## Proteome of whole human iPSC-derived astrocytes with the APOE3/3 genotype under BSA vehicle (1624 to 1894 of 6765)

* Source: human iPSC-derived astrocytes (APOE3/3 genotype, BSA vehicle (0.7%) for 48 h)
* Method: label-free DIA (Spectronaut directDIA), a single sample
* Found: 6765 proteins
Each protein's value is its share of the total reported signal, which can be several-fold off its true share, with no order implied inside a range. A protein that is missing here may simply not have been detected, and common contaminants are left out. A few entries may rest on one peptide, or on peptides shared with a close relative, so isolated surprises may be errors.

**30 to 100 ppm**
symbol,protein name
ACAD10,Acyl-CoA dehydrogenase family member 10
ACAD8,"Isobutyryl-CoA dehydrogenase, mitochondrial"
ACSF3,"Malonate--CoA ligase ACSF3, mitochondrial"
AGPAT1,1-acyl-sn-glycerol-3-phosphate acyltransferase alpha
AIDA,"Axin interactor, dorsalization-associated protein"
AKR1A1,Aldo-keto reductase family 1 member A1
ALDH1L2,Mitochondrial 10-formyltetrahydrofolate dehydrogenase
AMPD2,AMP deaminase 2
AMT,"Aminomethyltransferase, mitochondrial"
ANO6,Anoctamin-6
ANPEP,Aminopeptidase N
AP1M1,AP-1 complex subunit mu-1
APEH,Acylamino-acid-releasing enzyme
APLP2,Amyloid beta precursor like protein 2
ARL2BP,ADP-ribosylation factor-like protein 2-binding protein
ARMCX2,Armadillo repeat-containing X-linked protein 2
ARVCF,Splicing regulator ARVCF
ATP5IF1,"ATPase inhibitor, mitochondrial"
ATP6V1B2,"V-type proton ATPase subunit B, brain isoform"
B4GALT7,"Beta-1,4-galactosyltransferase 7"
BAZ1B,Tyrosine-protein kinase BAZ1B
BCS1L,Mitochondrial chaperone BCS1
BLVRA,Biliverdin reductase A
BPNT2,"Golgi-resident adenosine 3',5'-bisphosphate 3'-phosphatase"
BRIX1,Ribosome biogenesis protein BRX1 homolog
BTD,Biotinidase
C11orf98,Uncharacterized protein C11orf98
CACNA2D1,Voltage-dependent calcium channel subunit alpha-2/delta-1
CCDC127,Coiled-coil domain-containing protein 127
CCN2,CCN family member 2
CCNY,Cyclin-Y
CCNYL1,Cyclin-Y-like protein 1
CCZ1B/CCZ1,Vacuolar fusion protein CCZ1 homolog B
CD2AP,CD2-associated protein
CDC42BPB,Serine/threonine-protein kinase MRCK beta
CDC73,Parafibromin
CERS2,Ceramide synthase 2
CHD4,Chromodomain-helicase-DNA-binding protein 4
CHMP1B,Charged multivesicular body protein 1b
CHMP4B,Charged multivesicular body protein 4b
CHPF,Chondroitin sulfate synthase 2
CIRBP,Cold-inducible RNA-binding protein
CISD1,CDGSH iron-sulfur domain-containing protein 1
CKMT1A,"Creatine kinase U-type, mitochondrial"
CLP1,Polyribonucleotide 5'-hydroxyl-kinase Clp1
CMC1,COX assembly mitochondrial protein homolog
CNOT1,CCR4-NOT transcription complex subunit 1
COPG1,Coatomer subunit gamma-1
CPSF1,Cleavage and polyadenylation specificity factor subunit 1
CPSF2,Cleavage and polyadenylation specificity factor subunit 2
CPSF3,Cleavage and polyadenylation specificity factor subunit 3
CREG1,Protein CREG1
CROT,Peroxisomal carnitine O-octanoyltransferase
CRYBG1,Beta/gamma crystallin domain-containing protein 1
CYP27A1,"Sterol 26-hydroxylase, mitochondrial"
DCTN3,Dynactin subunit 3
DDX46,Probable ATP-dependent RNA helicase DDX46
DDX50,ATP-dependent RNA helicase DDX50
DENR,Density-regulated protein
DHX8,ATP-dependent RNA helicase DHX8
DIAPH1,Protein diaphanous homolog 1
DNM1L,Dynamin-1-like protein
DPF2,Zinc finger protein ubi-d4
DTNB,Dystrobrevin beta
EARS2,"Nondiscriminating glutamyl-tRNA synthetase EARS2, mitochondrial"
EBNA1BP2,Probable rRNA-processing protein EBP2
EEF1E1,Eukaryotic translation elongation factor 1 epsilon-1
EGFR,Epidermal growth factor receptor
EIF1AX,"Eukaryotic translation initiation factor 1A, X-chromosomal"
EIF3B,Eukaryotic translation initiation factor 3 subunit B
EIF3L,Eukaryotic translation initiation factor 3 subunit L
EIF4A2,Eukaryotic initiation factor 4A-II
EIF4G2,Eukaryotic translation initiation factor 4 gamma 2
EIF6,Eukaryotic translation initiation factor 6
ELOVL5,Very long chain fatty acid elongase 5
EPB41L1,Band 4.1-like protein 1
EPHB2,Ephrin type-B receptor 2
EPHB3,Ephrin type-B receptor 3
EPHX4,Epoxide hydrolase 4
ERI3,ERI1 exoribonuclease 3
EWSR1,RNA-binding protein EWS
EXOG,"Nuclease EXOG, mitochondrial"
FABP3,"Fatty acid-binding protein, heart"
FABP4,"Fatty acid-binding protein, adipocyte"
FAM210B,"Protein FAM210B, mitochondrial"
FARP1,"FERM, ARHGEF and pleckstrin domain-containing protein 1"
FCGRT,IgG receptor FcRn large subunit p51
FHOD3,FH1/FH2 domain-containing protein 3
FKBP5,Peptidyl-prolyl cis-trans isomerase FKBP5
FKBP7,Peptidyl-prolyl cis-trans isomerase FKBP7
FLAD1,FAD synthase
FRRS1,Ferric-chelate reductase 1
FRYL,Protein furry homolog-like
FUNDC2,FUN14 domain-containing protein 2
G3BP2,Ras GTPase-activating protein-binding protein 2
GALNS,N-acetylgalactosamine-6-sulfatase
GLO1,Lactoylglutathione lyase
GLOD4,Glyoxalase domain-containing protein 4
GNAI1,Guanine nucleotide-binding protein G(i) subunit alpha-1
HEATR1,HEAT repeat-containing protein 1
HIP1R,Huntingtin-interacting protein 1-related protein
HLA-B,"HLA class I histocompatibility antigen, B alpha chain"
HMGN4,High mobility group nucleosome-binding domain-containing protein 4
HNRNPAB,Heterogeneous nuclear ribonucleoprotein A/B
INPPL1,"Phosphatidylinositol 3,4,5-trisphosphate 5-phosphatase 2"
INTS1,Integrator complex subunit 1
INTS4,Integrator complex subunit 4
INTS8,Integrator complex subunit 8
IPO5,Importin-5
IPO7,Importin-7
ITPA,Inosine triphosphate pyrophosphatase
KDR,Vascular endothelial growth factor receptor 2
KDSR,3-ketodihydrosphingosine reductase
KPNA1,Importin subunit alpha-5
KYAT3,Kynurenine--oxoglutarate transaminase 3
LARS2,"Leucine--tRNA ligase, mitochondrial"
LASP1,LIM and SH3 domain protein 1
LDAF1,Lipid droplet assembly factor 1
LDAH,Lipid droplet-associated hydrolase
LMO7,LIM domain only protein 7
LRRC57,Leucine-rich repeat-containing protein 57
LSG1,Large subunit GTPase 1 homolog
LTA4H,Leukotriene A-4 hydrolase
MAGOH/MAGOHB,Protein mago nashi homolog
MAP1A,Microtubule-associated protein 1A
MARVELD1,MARVEL domain-containing protein 1
MBNL1,Muscleblind-like protein 1
MED15,Mediator of RNA polymerase II transcription subunit 15
METRNL,Meteorin-like protein
MFSD1,Lysosomal dipeptide transporter MFSD1
MMP28,Matrix metalloproteinase-28
MMP7,Matrilysin
MPP2,MAGUK p55 subfamily member 2
MRGPRF,Mas-related G-protein coupled receptor member F
MRPL14,Large ribosomal subunit protein uL14m
MRPL18,Large ribosomal subunit protein uL18m
MRPL2,Large ribosomal subunit protein uL2m
MRPL24,Large ribosomal subunit protein uL24m
MRPL47,Large ribosomal subunit protein uL29m
MRPL48,Large ribosomal subunit protein mL48
MRPS11,Small ribosomal subunit protein uS11m
MRPS33,Small ribosomal subunit protein mS33
MRPS5,Small ribosomal subunit protein uS5m
MRPS7,Small ribosomal subunit protein uS7m
MRPS9,Small ribosomal subunit protein uS9m
MTA1,Metastasis-associated protein MTA1
MTREX,Exosome RNA helicase MTR4
MTX1,Metaxin-1
MYO6,Unconventional myosin-VI
NARS1,"Asparagine--tRNA ligase, cytoplasmic"
NCOA5,Nuclear receptor coactivator 5
NDUFA8,NADH dehydrogenase [ubiquinone] 1 alpha subcomplex subunit 8
NDUFA9,"NADH dehydrogenase [ubiquinone] 1 alpha subcomplex subunit 9, mitochondrial"
NDUFAF2,NADH dehydrogenase [ubiquinone] 1 alpha subcomplex assembly factor 2
NDUFAF3,NADH dehydrogenase [ubiquinone] 1 alpha subcomplex assembly factor 3
NDUFS4,"NADH dehydrogenase [ubiquinone] iron-sulfur protein 4, mitochondrial"
NDUFS5,NADH dehydrogenase [ubiquinone] iron-sulfur protein 5
NEB,Nebulin
NF2,Merlin
NRM,Nurim
NUBPL,Iron-sulfur cluster transfer protein NUBPL
NUCB1,Nucleobindin-1
NUDT12,NAD-capped RNA hydrolase NUDT12
NUDT5,ADP-sugar pyrophosphatase
NUMB,Protein numb homolog
NUMBL,Numb-like protein
NUP35,Nucleoporin NUP35
NUP50,Nuclear pore complex protein Nup50
ORMDL1,ORM1-like protein 1
PCOLCE,Procollagen C-endopeptidase enhancer 1
PCYT1A,Choline-phosphate cytidylyltransferase A
PDPR,"Pyruvate dehydrogenase phosphatase regulatory subunit, mitochondrial"
PEF1,Peflin
PHGDH,D-3-phosphoglycerate dehydrogenase
PIGK,GPI-anchor transamidase
PIWIL3,Piwi-like protein 3
PLCB4,"1-phosphatidylinositol 4,5-bisphosphate phosphodiesterase beta-4"
PLEKHB2,Pleckstrin homology domain-containing family B member 2
PLGRKT,Plasminogen receptor (KT)
PPME1,Protein phosphatase methylesterase 1
PPP1CB,Serine/threonine-protein phosphatase PP1-beta catalytic subunit
PPP1CC,Serine/threonine-protein phosphatase PP1-gamma catalytic subunit
PRKACB,cAMP-dependent protein kinase catalytic subunit beta
PRKAR1A,cAMP-dependent protein kinase type I-alpha regulatory subunit
PRPF40A,Pre-mRNA-processing factor 40 homolog A
PSPC1,Paraspeckle component 1
PTDSS2,Phosphatidylserine synthase 2
PTPRG,Receptor-type tyrosine-protein phosphatase gamma
RAB13,Ras-related protein Rab-13
RAB18,Ras-related protein Rab-18
RAB22A,Ras-related protein Rab-22A
RAB5B,Ras-related protein Rab-5B
RAD54L2,Helicase ARIP4
RAE1,mRNA export factor RAE1
RANGAP1,Ran GTPase-activating protein 1
RBM14,RNA-binding protein 14
RBM34,RNA-binding protein 34
RBM42,RNA-binding protein 42
RBM4B,RNA-binding protein 4B
RDH14,Retinol dehydrogenase 14
RECQL,ATP-dependent DNA helicase Q1
RFT1,Man(5)GlcNAc(2)-PP-dolichol translocation protein RFT1
RHOT2,Mitochondrial Rho GTPase 2
RMND1,Required for meiotic nuclear division protein 1 homolog
RNASEH2A,Ribonuclease H2 subunit A
RNF149,E3 ubiquitin-protein ligase RNF149
RSU1,Ras suppressor protein 1
RTCB,RNA-splicing ligase RtcB homolog
RUFY1,RUN and FYVE domain-containing protein 1
SAMM50,Sorting and assembly machinery component 50 homolog
SAP130,Histone deacetylase complex subunit SAP130
SCAF4,SR-related and CTD-associated factor 4
SCD5,Stearoyl-CoA desaturase 5
SCUBE3,"Signal peptide, CUB and EGF-like domain-containing protein 3"
SEMA3C,Semaphorin-3C
SHPK,Sedoheptulokinase
SIPA1L1,Signal-induced proliferation-associated 1-like protein 1
SLC12A4,Solute carrier family 12 member 4
SLC25A13,"Electrogenic aspartate/glutamate antiporter SLC25A13, mitochondrial"
SLC25A20,Mitochondrial carnitine/acylcarnitine carrier protein
SLC25A23,Mitochondrial adenyl nucleotide antiporter SLC25A23
SLC35F6,Solute carrier family 35 member F6
SLC41A3,Solute carrier family 41 member 3
SMARCA2,SWI/SNF-related matrix-associated actin-dependent regulator of chromatin subfamily A member 2
SMARCA5,SWI/SNF-related matrix-associated actin-dependent regulator of chromatin subfamily A member 5
SMC1A,Structural maintenance of chromosomes protein 1A
SMPDL3B,Acid sphingomyelinase-like phosphodiesterase 3b
SOAT1,Sterol O-acyltransferase 1
SPPL2B,Signal peptide peptidase-like 2B
SRPRB,Signal recognition particle receptor subunit beta
STMN1,Stathmin
STUB1,E3 ubiquitin-protein ligase CHIP
STX7,Syntaxin-7
SUN2,SUN domain-containing protein 2
SUOX,"Sulfite oxidase, mitochondrial"
TALDO1,Transaldolase
TAPBP,Tapasin
TBCD,Tubulin-specific chaperone D
TBL2,Transducin beta-like protein 2
TCOF1,Treacle protein
TLN2,Talin-2
TM9SF1,Transmembrane 9 superfamily member 1
TMEM30A,Cell cycle control protein 50A
TOLLIP,Toll-interacting protein
TOP2B,DNA topoisomerase 2-beta
TOR1A,Torsin-1A
TPD52L2,Tumor protein D54
TPM1,Tropomyosin alpha-1 chain
TRIM25,E3 ubiquitin/ISG15 ligase TRIM25
TRMT10C,tRNA methyltransferase 10 homolog C
TRPM4,Transient receptor potential cation channel subfamily M member 4
TSPAN3,Tetraspanin-3
TXNDC17,Thioredoxin domain-containing protein 17
U2AF1,Splicing factor U2AF 35 kDa subunit
UBA6,Ubiquitin-like modifier-activating enzyme 6
UBAP2L,Ubiquitin-associated protein 2-like
UBTD1,Ubiquitin domain-containing protein 1
USP9X,Ubiquitin carboxyl-terminal hydrolase 9X
UTP14A,U3 small nucleolar RNA-associated protein 14 homolog A
VMA22,Vacuolar ATPase assembly protein VMA22
VPS52,Vacuolar protein sorting-associated protein 52 homolog
VWA1,von Willebrand factor A domain-containing protein 1
WDR46,WD repeat-containing protein 46
WFS1,Wolframin
WLS,Protein wntless homolog
WNK1,Serine/threonine-protein kinase WNK1
XPNPEP1,Xaa-Pro aminopeptidase 1
XRN2,5'-3' exoribonuclease 2
YARS2,"Tyrosine--tRNA ligase, mitochondrial"
ZBED6,Zinc finger BED domain-containing protein 6
ZC3HAV1,Zinc finger CCCH-type antiviral protein 1